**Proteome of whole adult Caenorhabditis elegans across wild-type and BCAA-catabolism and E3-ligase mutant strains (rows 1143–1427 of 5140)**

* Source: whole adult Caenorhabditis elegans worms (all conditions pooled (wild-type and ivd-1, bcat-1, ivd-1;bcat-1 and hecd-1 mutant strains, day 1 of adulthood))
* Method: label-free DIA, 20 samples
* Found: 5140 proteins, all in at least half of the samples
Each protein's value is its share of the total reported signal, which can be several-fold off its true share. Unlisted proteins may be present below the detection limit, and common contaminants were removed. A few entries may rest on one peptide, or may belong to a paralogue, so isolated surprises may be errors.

Rank	Gene	Protein name	Amount (ppm)
1143	gpc-2	G Protein, Gamma subunit	110
1144	col-119	COLlagen	110
1145	attf-2	AT hook Transcription Factor family	110
1146	K12H4.5	Uncharacterized protein K12H4.5	110
1147	eif-3.F	Eukaryotic translation initiation factor 3 subunit F	110
1148	lbp-3	Fatty acid-binding protein homolog 3	110
1149	ifa-4	Intermediate filament protein ifa-4	110
1150	CELE_F54E2.1	CUB_2 domain-containing protein	110
1151	cpg-1	Chondroitin proteoglycan 1	110
1152	let-805	Myotactin form B	110
1153	CELE_ZK418.9	K Homology domain-containing protein	110
1154	mev-1	Succinate dehydrogenase cytochrome b560 subunit, mitochondrial	110
1155	gsa-1	G protein, Subunit Alpha	110
1156	lsm-6	LSM Sm-like protein	110
1157	grd-3	GRounDhog (Hedgehog-like family)	110
1158	copd-1	Probable coatomer subunit delta	110
1159	stt-3	Dolichyl-diphosphooligosaccharide--protein glycosyltransferase subunit stt-3	110
1160	pbs-3	Proteasome subunit beta type-3	110
1161	C39B5.5	Cystatin	110
1162	hil-5	Histone H1.5	110
1163	csq-1	Calsequestrin	110
1164	rnp-3	RNP (RRM RNA binding domain) containing	110
1165	C18B2.4	GRAM domain-containing protein	110
1166	his-40	Histone H3	110
1167	F54D5.7	Probable glutaryl-CoA dehydrogenase, mitochondrial	110
1168	lec-9	Galectin	110
1169	CELE_ZK1321.4	PDZ domain-containing protein	110
1170	cdc-42	Cell division control protein 42 homolog	110
1171	rmd-3	Regulator of Microtubule Dynamics	110
1172	egl-4	cGMP-dependent protein kinase egl-4	110
1173	CELE_T28A11.2	T20D4.11-like domain-containing protein	110
1174	ttr-25	TransThyretin-Related family domain	110
1175	nasp-2	NASP (Human Nuclear Autoantigenic Sperm Protein) homolog	110
1176	vha-5	V-type proton ATPase 116 kDa subunit a 2	110
1177	elo-5	Long chain fatty acid elongase 5	110
1178	C14B9.2	Probable protein disulfide-isomerase A4	100
1179	nuo-2	NADH Ubiquinone Oxidoreductase	100
1180	dhs-13	DeHydrogenases, Short chain	100
1181	rpl-39	Large ribosomal subunit protein eL39	100
1182	kin-10	Casein kinase II subunit beta	100
1183	CELE_F17A9.4	NADH:flavin oxidoreductase/NADH oxidase N-terminal domain-containing protein	100
1184	nex-3	Annexin	100
1185	CELE_K05C4.7	Armadillo repeat-containing protein 1	100
1186	R102.4	Uncharacterized protein R102.4	100
1187	riok-3	Serine/threonine-protein kinase RIO3	100
1188	B0511.6	RNA helicase	100
1189	spp-5	SaPosin-like Protein family	100
1190	pfd-4	Probable prefoldin subunit 4	100
1191	let-721	Electron transfer flavoprotein-ubiquinone oxidoreductase, mitochondrial	100
1192	top-2	DNA topoisomerase 2 top-2	100
1193	CELE_Y39B6A.1	Histidine-rich glycoprotein-like	100
1194	daf-31	N-alpha-acetyltransferase daf-31	100
1195	pfk-1.1	ATP-dependent 6-phosphofructokinase 1	100
1196	mlc-4	Myosin regulatory light chain	100
1197	acdh-10	Probable medium-chain specific acyl-CoA dehydrogenase 10, mitochondrial	100
1198	CELE_F54D5.4	DUF19 domain-containing protein	100
1199	maoc-1	MAO-C-like dehydratase domain	100
1200	dnj-13	DNaJ domain (Prokaryotic heat shock protein)	100
1201	mrpl-44	Large ribosomal subunit protein mL44	100
1202	npp-25	Transmembrane protein 33 homolog	100
1203	ugt-46	Putative UDP-glucuronosyltransferase ugt-46	100
1204	C30H7.2	Thioredoxin domain-containing protein	100
1205	K05C4.2	Protein jagunal homolog	100
1206	fat-1	Omega-3 fatty acid desaturase fat-1	100
1207	T25E4.1	Uncharacterized protein T25E4.1	100
1208	tln-1	FERM domain-containing protein	100
1209	Y45F10C.4	UPF0375 protein Y45F10C.4	100
1210	CELE_F32A11.1	Mitochondrial import inner membrane translocase subunit Tim21	100
1211	rsp-6	Probable splicing factor, arginine/serine-rich 6	100
1212	gst-4	Glutathione S-transferase 4	99
1213	nra-2	Nicalin	99
1214	prdx-6	PeRoxireDoXin	99
1215	rpb-12	RNA Polymerase II (B) subunit	99
1216	CELE_F25H2.4	MPN domain-containing protein	99
1217	ran-3	Regulator of chromosome condensation	99
1218	agxt-1	Serine--pyruvate aminotransferase	99
1219	spcs-3	Signal peptidase complex subunit 3	99
1220	pab-2	Polyadenylate-binding protein	98
1221	Y82E9BR.3	ATP synthase c subunit	98
1222	CELE_F56A4.4	GST N-terminal domain-containing protein	98
1223	smz-2	Sperm Meiosis PDZ domain containing proteins	98
1224	dpy-11	DumPY: shorter than wild-type	97
1225	hgo-1	Homogentisate 1,2-dioxygenase	97
1226	pat-4	Integrin-linked protein kinase homolog pat-4	97
1227	clec-146	C-type LECtin	97
1228	CELE_LLC1.2	DUF19 domain-containing protein	97
1229	C53H9.2	Large subunit GTPase 1 homolog	97
1230	cas-1	Adenylyl cyclase-associated protein	97
1231	ttr-6	TransThyretin-Related family domain	97
1232	wdr-12	Ribosome biogenesis protein WDR12 homolog	96
1233	CELE_D1086.3	T20D4.11-like domain-containing protein	96
1234	tfg-1	Protein tfg-1	96
1235	CELE_H17B01.2	Collagen alpha-5(IV) chain	96
1236	ztf-7	Zinc finger protein ztf-7	96
1237	CELE_Y56A3A.19	Acyl carrier protein	96
1238	W09H1.5	Enoyl-[acyl-carrier-protein] reductase, mitochondrial	96
1239	aprt-1	Adenine phosphoribosyltransferase	96
1240	rpn-10	26S proteasome non-ATPase regulatory subunit 4	96
1241	apb-1	AP complex subunit beta	96
1242	gcsh-1	Glycine cleavage system H protein	96
1243	lex-1	Tat-binding homolog 7	96
1244	atic-1	5-Aminoimidazole-4-carboxamide ribonucleotide formylTransferase/IMP Cyclohydrolase homolog	95
1245	ttr-46	Transthyretin-like protein 46	95
1246	cyn-6	Peptidyl-prolyl cis-trans isomerase 6	95
1247	C14C10.5	Proteasome activator complex subunit 4	95
1248	Y57G11C.3	Putative 6-phosphogluconolactonase	95
1249	rpia-1	Probable-ribose 5-phosphate isomerase	95
1250	hoe-1	Zinc phosphodiesterase ELAC protein 2 homolog	95
1251	CELE_F48E8.3	fumarate reductase (NADH)	94
1252	ech-4	Enoyl-CoA Hydratase	94
1253	abcf-3	ABC transporter, class F	94
1254	aagr-2	Acid Alpha Glucosidase Relate	94
1255	C44B7.5	Uncharacterized protein C44B7.5	94
1256	CELE_Y71H2B.4	Lipoprotein	94
1257	CELE_Y47G6A.33	C6 domain-containing protein	94
1258	CELE_Y18D10A.11	Dynein regulatory complex subunit 4	94
1259	gfat-2	Glutamine-Fructose 6-phosphate AminoTransferase homolog	94
1260	dhs-18	DeHydrogenases, Short chain	94
1261	aly-3	Ref/ALY RNA export adaptor family	94
1262	CELE_Y94H6A.10	Ulp1 protease family, C-terminal catalytic domain containing protein	94
1263	CELE_F55B11.2	DUF19 domain-containing protein	94
1264	let-711	CCR4-NOT transcription complex subunit let-711	94
1265	CELE_Y69H2.3	Follistatin-like domain-containing protein	93
1266	mpc-2	Probable mitochondrial pyruvate carrier 2	93
1267	CELE_R07E4.3	Cytochrome b-c1 complex subunit 8	93
1268	CELE_R07E3.1	Pept_C1 domain-containing protein	93
1269	rhr-1	RH (Rhesus) antigen Related	93
1270	mcm-5	DNA replication licensing factor mcm-5	93
1271	dif-1	Protein dif-1	92
1272	ttr-59	TransThyretin-Related family domain	92
1273	C42D4.1	SXP/RAL-2 family protein Ani s 5-like cation-binding domain-containing protein	92
1274	sup-1	Protein SUP-1	92
1275	gmps-1	Probable GMP synthase [glutamine-hydrolyzing]	92
1276	haf-4	HAlF transporter (PGP related)	92
1277	CELE_F35G12.12	26S proteasome non-ATPase regulatory subunit 5	92
1278	Y37D8A.2	Putative phospholipase B-like 1	91
1279	lonp-1	Lon protease homolog, mitochondrial	91
1280	gna-2	Glucosamine phosphate N-Acetyl transferase	91
1281	ifc-1	Intermediate filament protein ifc-1	91
1282	sft-4	Surfeit locus protein 4 homolog	91
1283	CELE_F52E1.14	ZP domain-containing protein	90
1284	decr-1.1	Uncharacterized oxidoreductase F53C11.3	90
1285	CELE_R13H4.2	Uncharacterized protein	90
1286	dsc-4	Microsomal triglyceride transfer protein homolog	90
1287	col-106	COLlagen	90
1288	elc-1	ELongin C	90
1289	clec-41	C-type LECtin	90
1290	rsp-2	Probable splicing factor, arginine/serine-rich 2	90
1291	moma-1	MICOS complex subunit MIC27	90
1292	CELE_F25E2.2	Abnormal cell migration protein 18-like fibronectin type I domain-containing protein	90
1293	dhc-1	Dynein heavy chain, cytoplasmic	90
1294	CELE_K06G5.1	VWFA domain-containing protein	89
1295	ddx-19	DEAD boX helicase homolog	89
1296	CELE_T04A8.7	1,4-alpha-glucan branching enzyme	89
1297	CELE_F35E12.10	CUB-like domain-containing protein	89
1298	fkb-3	Peptidylprolyl isomerase	88
1299	CELE_Y48G8AL.13	TLC domain-containing protein	88
1300	haly-1	Histidine ammonia-lyase	88
1301	kin-20	Casein kinase I isoform delta	88
1302	cdc-37	Probable Hsp90 co-chaperone cdc37	88
1303	ugt-23	UDP-glucuronosyltransferase	87
1304	mrps-28	Mitochondrial Ribosomal Protein, Small	87
1305	C23H5.8	Reelin domain-containing protein	87
1306	CELE_ZK228.4	N-acetyltransferase domain-containing protein	87
1307	cup-2	Derlin-1	86
1308	lbp-7	Fatty acid-binding protein homolog 7	86
1309	F15G9.1	Uncharacterized protein F15G9.1	86
1310	C36A4.4	Probable UDP-N-acetylglucosamine pyrophosphorylase	86
1311	hpo-29	N-alpha-acetyltransferase 16, NatA auxiliary subunit	86
1312	frm-1	FERM domain (Protein4.1-ezrin-radixin-moesin) family	86
1313	eif-3.E	Eukaryotic translation initiation factor 3 subunit E	86
1314	tnc-2	Troponin C, isoform 2	86
1315	oig-2	One IG domain	86
1316	snr-1	Small nuclear ribonucleoprotein Sm D3	86
1317	C24H12.4	RNA helicase	86
1318	B0491.7	Diphthine synthase	86
1319	mif-1	MIF (Macrophage migration Inhibitory Factor) related	86
1320	mfap-1	Microfibrillar-associated protein 1	86
1321	let-716	rRNA biogenesis protein RRP5	86
1322	tag-147	BTB domain-containing protein	86
1323	sec-24.1	Yeast SEC homolog	85
1324	CELE_K01C8.1	L-serine deaminase	85
1325	sax-7	Sensory AXon guidance	85
1326	ssp-19/ssp-10	Sperm-specific class P protein 19	85
1327	CELE_F56B3.11	Mitochondrial import inner membrane translocase subunit Tim21	85
1328	col-124	COLlagen	85
1329	atx-2	Ataxin-2 homolog	84
1330	tax-6	Serine/threonine-protein phosphatase 2B catalytic subunit	84
1331	pfd-2	Prefoldin subunit 2	84
1332	prp-8	Pre-mRNA-splicing factor 8 homolog	84
1333	CELE_F18H3.1	SPRY domain-containing protein 7	84
1334	unc-108	Ras-related protein Rab-2	84
1335	CELE_Y51H7C.13	CC domain-containing protein	84
1336	cuc-1	CU (Copper) Chaperonin	84
1337	SRP54	Signal recognition particle 54 kDa protein	83
1338	C04G2.9	Nematode Specific Peptide family	83
1339	nuo-6	NADH Ubiquinone Oxidoreductase	83
1340	ttr-18	TransThyretin-Related family domain	83
1341	cyn-2	Peptidyl-prolyl cis-trans isomerase 2	83
1342	cra-1	N-terminal acetyltransferase B complex subunit NAA25 homolog	83
1343	hmr-1	Cadherin-related hmr-1	83
1344	gst-6	Probable glutathione S-transferase 6	83
1345	C29F7.3	UMP-CMP kinase 1	82
1346	tbca-1	Tubulin-specific chaperone A	82
1347	far-5	Fatty Acid/Retinol binding protein	82
1348	CELE_K09G1.1	MARVEL domain-containing protein	82
1349	zyx-1	Zyxin	82
1350	CELE_T24H7.2	Hypoxia up-regulated protein 1	82
1351	aipl-1	AIP1 (Actin Interacting Protein 1) Like	82
1352	ppm-1.A	Protein phosphatase ppm-1.A	82
1353	C18H9.6	Uncharacterized protein C18H9.6	82
1354	inx-13	Innexin	82
1355	CELE_T04F8.8	Translation initiation factor IF-2	82
1356	acs-1	Fatty Acid CoA Synthetase family	82
1357	CELE_M05D6.6	TAil-Anchored Protein	82
1358	CELE_F49C12.12	Ribonuclease kappa	82
1359	CELE_K04C2.2	DNA polymerase V	82
1360	CELE_R09H10.5	EGF-like domain-containing protein	81
1361	C18A3.3	Probable rRNA-processing protein EBP2 homolog	81
1362	klc-2	Kinesin light chain	81
1363	orc-3	ORC (Origin Recognition Complex) subunit	81
1364	hsp-17	Heat Shock Protein	81
1365	rab-8	RAB family	81
1366	CELE_Y57G11B.5	DUF19 domain-containing protein	81
1367	C29E4.12	Protein FMC1 homolog	81
1368	rab-5	RAB family	81
1369	ost-1	SPARC	81
1370	prx-19	Putative peroxisomal biogenesis factor 19	80
1371	kin-3	Casein kinase II subunit alpha	80
1372	app-1	Xaa-Pro aminopeptidase app-1	80
1373	snrp-200	U5 small nuclear ribonucleoprotein 200 kDa helicase	80
1374	cbd-1	Chitin-binding domain protein cbd-1	80
1375	zig-11	2 (Zwei) IG domain protein	80
1376	spt-16	FACT complex subunit spt-16	80
1377	C29F5.1	START domain-containing protein	80
1378	gstk-1	Glutathione S-transferase kappa 1	80
1379	lap-1	Leucine aminopeptidase 1	80
1380	emb-9	Collagen alpha-1(IV) chain	80
1381	hint-1	Histidine triad nucleotide-binding protein 1	80
1382	arx-6	Probable actin-related protein 2/3 complex subunit 4	79
1383	C18B2.3	Uncharacterized protein	79
1384	mct-3	MonoCarboxylate Transporter family	79
1385	dnj-11	DNaJ domain (Prokaryotic heat shock protein)	79
1386	gst-42	Probable maleylacetoacetate isomerase	79
1387	hmg-12	High mobility group protein hmg-12	79
1388	ppm-1.G	Protein phosphatase ppm-1.G	79
1389	pcp-3	Prolyl Carboxy Peptidase like	79
1390	mog-2	Probable U2 small nuclear ribonucleoprotein A'	79
1391	C14C6.5	ShKT domain-containing protein	78
1392	ubxn-4	UBX domain-containing protein 4	78
1393	C25H3.9	NADH dehydrogenase [ubiquinone] 1 beta subcomplex subunit 5, mitochondrial	78
1394	wdr-48	WD repeat-containing protein 48 homolog	78
1395	CELE_F23B12.4	ShKT domain-containing protein	78
1396	C01B10.11	DUF7596 domain-containing protein	78
1397	dad-1	Dolichyl-diphosphooligosaccharide--protein glycosyltransferase subunit dad-1	78
1398	lin-53	Probable histone-binding protein lin-53	78
1399	ccdc-47	CCDC (Human Coiled Coil Domain Containing) homolog	78
1400	lys-2	Lysozyme-like protein 2	78
1401	mlc-7	Myosin Light Chain	78
1402	gss-1	Glutathione synthetase	78
1403	misc-1	Mitochondrial 2-oxoglutarate/malate carrier protein	78
1404	CELE_T03F1.11	EF-hand domain-containing protein	78
1405	cysl-2	Bifunctional L-3-cyanoalanine synthase/cysteine synthase	78
1406	npp-12	Nuclear Pore complex Protein	77
1407	dhs-9	DeHydrogenases, Short chain	77
1408	pat-12	Protein pat-12	77
1409	ZK673.2	Probable adenylate kinase isoenzyme ZK673.2	77
1410	rab-6.1	Ras-related protein rab-6.1	77
1411	fln-2	FiLamiN (Actin binding protein) homolog	77
1412	tbg-1	Tubulin gamma chain	77
1413	mrpl-12	Mitochondrial Ribosomal Protein, Large	76
1414	sma-1	Spectrin beta chain	76
1415	gsk-3	Glycogen synthase kinase-3	76
1416	ltah-1.1	Aminopeptidase ltah-1.1	76
1417	rpac-40	RNA Polymerase I/III (A/C) shared subunit	76
1418	C01B10.3	Endonuclease/exonuclease/phosphatase family protein	76
1419	uba-5	Ubiquitin-like modifier-activating enzyme 5	76
1420	ndub-7	NADH dehydrogenase [ubiquinone] 1 beta subcomplex subunit 7	76
1421	snfc-5	SNF chromatin remodeling Complex component	76
1422	nkat-3	Nematode Kynurenine AminoTransferase	76
1423	skr-3	Skp1-related protein	76
1424	cope-1	Coatomer subunit epsilon	75
1425	Y43F8C.13	Nucleoside hydrolase	75
1426	eftu-2	Elongation Factor TU family	75
1427	nuo-3	NADH Ubiquinone Oxidoreductase	75